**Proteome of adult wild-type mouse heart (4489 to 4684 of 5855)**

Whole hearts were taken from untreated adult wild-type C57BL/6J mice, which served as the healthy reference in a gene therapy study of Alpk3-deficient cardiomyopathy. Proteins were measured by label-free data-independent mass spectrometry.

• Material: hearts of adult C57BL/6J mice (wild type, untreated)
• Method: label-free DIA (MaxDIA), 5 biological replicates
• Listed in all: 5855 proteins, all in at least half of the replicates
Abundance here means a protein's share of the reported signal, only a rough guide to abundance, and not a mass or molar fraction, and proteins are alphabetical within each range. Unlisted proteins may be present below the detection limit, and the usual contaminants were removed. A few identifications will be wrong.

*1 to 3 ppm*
• Abhd6 (Monoacylglycerol lipase ABHD6)
• Ace2 (Angiotensin-converting enzyme 2)
• Adamtsl4 (ADAMTS-like protein 4)
• Adgrf5 (Adhesion G protein-coupled receptor F5)
• Ago1 (Protein argonaute-1)
• Alox5ap (Arachidonate 5-lipoxygenase-activating protein)
• Amfr (E3 ubiquitin-protein ligase AMFR)
• Ano10 (Anoctamin-10)
• Ap5z1 (AP-5 complex subunit zeta-1)
• Apba3 (Amyloid-beta A4 precursor protein-binding family A member 3)
• Aqp7 (Aquaporin-7)
• Arhgap10 (Rho GTPase-activating protein 10)
• Arhgap5 (Rho GTPase-activating protein 5)
• Arhgef17 (Rho guanine nucleotide exchange factor 17)
• Armc6 (Armadillo repeat-containing protein 6)
• Asb15 (Ankyrin repeat and SOCS box protein 15)
• Atg7 (Ubiquitin-like modifier-activating enzyme ATG7)
• BC004004 (Bombesin receptor-activated protein C6orf89 homolog)
• Bloc1s3 (Biogenesis of lysosome-related organelles complex 1 subunit 3)
• Bloc1s4 (Biogenesis of lysosome-related organelles complex 1 subunit 4)
• Bltp3a (Bridge-like lipid transfer protein family member 3A)
• C8g (Complement component C8 gamma chain)
• Cad (Multifunctional protein CAD)
• Ccdc12 (Coiled-coil domain-containing protein 12)
• Ccdc69 (Coiled-coil domain-containing protein 69)
• Cdc123 (Translation initiation factor eIF2 assembly protein)
• Cdc42ep4 (Cdc42 effector protein 4)
• Ceacam1 (Cell adhesion molecule CEACAM1)
• Cenpe (Centromere-associated protein E)
• Cfdp1 (Craniofacial development protein 1)
• Cfhr4 (Complement factor H-related 4)
• Cma1 (Chymase)
• Cnot9 (CCR4-NOT transcription complex subunit 9)
• Commd1 (COMM domain-containing protein 1)
• Commd8 (COMM domain-containing protein 8)
• Commd9 (COMM domain-containing protein 9)
• Cpsf3 (Cleavage and polyadenylation specificity factor subunit 3)
• Crp (C-reactive protein)
• Ctsc (Dipeptidyl peptidase 1)
• Ctsf (Cathepsin F)
• Dab2ip (Disabled homolog 2-interacting protein)
• Dcaf7 (DDB1- and CUL4-associated factor 7)
• Dcxr (L-xylulose reductase)
• Ddo (D-aspartate oxidase)
• Dennd10 (DENN domain-containing protein 10)
• Dennd1a (DENN domain-containing protein 1A)
• Dhrs3 (Short-chain dehydrogenase/reductase 3)
• Dnajc2 (DnaJ homolog subfamily C member 2)
• Dock7 (Dedicator of cytokinesis protein 7)
• Dpp7 (Dipeptidyl peptidase 2)
• Dtx3l (E3 ubiquitin-protein ligase DTX3L)
• Efemp1 (EGF-containing fibulin-like extracellular matrix protein 1)
• Eml3 (Echinoderm microtubule-associated protein-like 3)
• Fam20b (Glycosaminoglycan xylosylkinase)
• Fam98c (Family with sequence similarity 98, member C)
• Fbln2 (Fibulin-2)
• Fgfr1op2 (FGFR1 oncogene partner 2 homolog)
• Flcn (Folliculin)
• Gabpa (GA-binding protein alpha chain)
• Gapdhs (Glyceraldehyde-3-phosphate dehydrogenase, testis-specific)
• Gdpgp1 (GDP-D-glucose phosphorylase 1)
• Gemin5 (Gem-associated protein 5)
• Gltp (Glycolipid transfer protein)
• Gpat3 (Glycerol-3-phosphate acyltransferase 3)
• Gtpbp10 (GTP-binding protein 10)
• Gusb (Beta-glucuronidase)
• Hif1an (Hypoxia-inducible factor 1-alpha inhibitor)
• Hikeshi (Protein Hikeshi)
• Hsd17b7 (3-keto-steroid reductase/17-beta-hydroxysteroid dehydrogenase 7)
• Hspa14 (Heat shock 70 kDa protein 14)
• Igkv1-135 (Immunoglobulin kappa variable 1-135)
• Il6st (Interleukin-6 receptor subunit beta)
• Impact (Protein IMPACT)
• Ints7 (Integrator complex subunit 7)
• Intu (Protein inturned)
• Ipo9 (Importin-9)
• Irak1 (Interleukin-1 receptor-associated kinase 1)
• Irs1 (Insulin receptor substrate 1)
• Itfg1 (T-cell immunomodulatory protein)
• Itpr3 (Inositol 1,4,5-trisphosphate-gated calcium channel ITPR3)
• Jmy (Junction-mediating and -regulatory protein)
• Kdr (Vascular endothelial growth factor receptor 2)
• Kifap3 (Kinesin-associated protein 3)
• Llgl2 (LLGL scribble cell polarity complex component 2)
• Lman2l (VIP36-like protein)
• Lsp1 (Lymphocyte-specific protein 1)
• Lxn (Latexin)
• Matn2 (Matrilin-2)
• Mcc (Mutated in colorectal cancers)
• Mcl1 (Induced myeloid leukemia cell differentiation protein Mcl-1 homolog)
• Mcmbp (Mini-chromosome maintenance complex-binding protein)
• Mib1 (E3 ubiquitin-protein ligase MIB1)
• Mif4gd (MIF4G domain-containing protein)
• Mkrn2 (E3 ubiquitin-protein ligase makorin-2)
• Mxra7 (Matrix-remodeling-associated protein 7)
• Myo1e (Unconventional myosin-Ie)
• Nat10 (RNA cytidine acetyltransferase)
• Nbeal2 (Neurobeachin-like protein 2)
• Ncbp3 (Nuclear cap-binding protein subunit 3)
• Ncoa5 (Nuclear receptor coactivator 5)
• Necap1 (Adaptin ear-binding coat-associated protein 1)
• Nipbl (Nipped-B-like protein)
• Nkiras2 (NF-kappa-B inhibitor-interacting Ras-like protein 2)
• Nsmaf (Protein FAN)
• Ntan1 (Protein N-terminal asparagine amidohydrolase)
• Nufip2 (FMR1-interacting protein NUFIP2)
• Nup160 (Nuclear pore complex protein Nup160)
• Nup214 (Nuclear pore complex protein Nup214)
• Nup62 (Nuclear pore glycoprotein p62)
• Oard1 (ADP-ribose glycohydrolase OARD1)
• Otulin (Ubiquitin thioesterase otulin)
• Parp10 (Protein mono-ADP-ribosyltransferase PARP10)
• Patl1 (Protein PAT1 homolog 1)
• Pdpk1 (3-phosphoinositide-dependent protein kinase 1)
• Pex10 (Peroxisome biogenesis factor 10)
• Pex3 (Peroxisomal biogenesis factor 3)
• Pgam5 (Serine/threonine-protein phosphatase PGAM5, mitochondrial)
• Pgpep1 (Pyroglutamyl-peptidase 1)
• Plcd3 (1-phosphatidylinositol 4,5-bisphosphate phosphodiesterase delta-3)
• Plekho1 (Pleckstrin homology domain-containing family O member 1)
• Plscr1 (Phospholipid scramblase 1)
• Polg2 (DNA polymerase subunit gamma-2)
• Polr1c (DNA-directed RNA polymerases I and III subunit RPAC1)
• Ppih (Peptidyl-prolyl cis-trans isomerase H)
• Psmg2 (Proteasome assembly chaperone 2)
• Ptk2b (Protein-tyrosine kinase 2-beta)
• Ptpn12 (Tyrosine-protein phosphatase non-receptor type 12)
• Pum2 (Pumilio homolog 2)
• Pus1 (Pseudouridylate synthase 1 homolog)
• Rabif (Guanine nucleotide exchange factor MSS4)
• Rap2b (Ras-related protein Rap-2b)
• Rnmt (mRNA cap guanine-N(7) methyltransferase)
• Rprd1b (Regulation of nuclear pre-mRNA domain-containing protein 1B)
• Rps6kb2 (Ribosomal protein S6 kinase beta-2)
• Rrm2b (Ribonucleoside-diphosphate reductase subunit M2 B)
• Serac1 (Protein SERAC1)
• Serpine1 (Plasminogen activator inhibitor 1)
• Sgce (Epsilon-sarcoglycan)
• Sh3gl1 (Endophilin-A2)
• Shroom3 (Protein Shroom3)
• Sirt4 (NAD-dependent protein lipoamidase sirtuin-4, mitochondrial)
• Slc2a1 (Solute carrier family 2, facilitated glucose transporter member 1)
• Slc39a7 (Zinc transporter SLC39A7)
• Slc9a6 (Sodium/hydrogen exchanger 6)
• Smco1 (Single-pass membrane and coiled-coil domain-containing protein 1)
• Smg1 (Serine/threonine-protein kinase SMG1)
• Smndc1 (Survival of motor neuron-related-splicing factor 30)
• Smoc2 (SPARC-related modular calcium-binding protein 2)
• Snrpe (Small nuclear ribonucleoprotein E)
• Snx18 (Sorting nexin-18)
• Snx8 (Sorting nexin-8)
• Spast (Spastin)
• Spryd7 (SPRY domain-containing protein 7)
• Stard13 (StAR-related lipid transfer protein 13)
• Stat5a (Signal transducer and activator of transcription 5A)
• Stk4 (Serine/threonine-protein kinase 4)
• Stx16 (Syntaxin-16)
• Stx2 (Syntaxin-2)
• Swap70 (Switch-associated protein 70)
• Syf2 (Pre-mRNA-splicing factor SYF2)
• Syt1/Syt2 (Synaptotagmin-1)
• Sytl4 (Synaptotagmin-like protein 4)
• Tbc1d10b (TBC1 domain family member 10B)
• Tbk1 (Serine/threonine-protein kinase TBK1)
• Tbl3 (Transducin beta-like protein 3)
• Tcn2 (Transcobalamin-2)
• Thbd (Thrombomodulin)
• Thyn1 (Thymocyte nuclear protein 1)
• Timm8a1/Timm8a2 (Mitochondrial import inner membrane translocase subunit Tim8 A)
• Tmem168 (Transmembrane protein 168)
• Tnrc6b (Trinucleotide repeat-containing gene 6B protein)
• Tp53rkb (EKC/KEOPS complex subunit Tp53rkb)
• Traf2 (TNF receptor-associated factor 2)
• Trappc1 (Trafficking protein particle complex subunit 1)
• Trappc11 (Trafficking protein particle complex subunit 11)
• Trim21 (E3 ubiquitin-protein ligase TRIM21)
• Tsnax (Translin-associated protein X)
• Tspan9 (Tetraspanin-9)
• Tubgcp3 (Gamma-tubulin complex component 3)
• Txndc9 (Thioredoxin domain-containing protein 9)
• Uba6 (Ubiquitin-like modifier-activating enzyme 6)
• Ubxn4 (UBX domain-containing protein 4)
• Usp8 (Ubiquitin carboxyl-terminal hydrolase 8)
• Vps37a (Vacuolar protein sorting-associated protein 37A)
• Vps37b (Vacuolar protein sorting-associated protein 37B)
• Wasl (Actin nucleation-promoting factor WASL)
• Wdr41 (WD repeat-containing protein 41)
• Wdr44 (WD repeat-containing protein 44)
• Wipf3 (WAS/WASL-interacting protein family member 3)
• Wnk2 (Serine/threonine-protein kinase WNK2)
• Wwp2 (NEDD4-like E3 ubiquitin-protein ligase WWP2)
• Yrdc (Threonylcarbamoyl-AMP synthase)
• Zbtb20 (Zinc finger and BTB domain-containing protein 20)
• Zc3h7b (Zinc finger CCCH type containing 7B)
• Zc3hav1 (Zinc finger CCCH-type antiviral protein 1)
• Zer1 (Protein zer-1 homolog)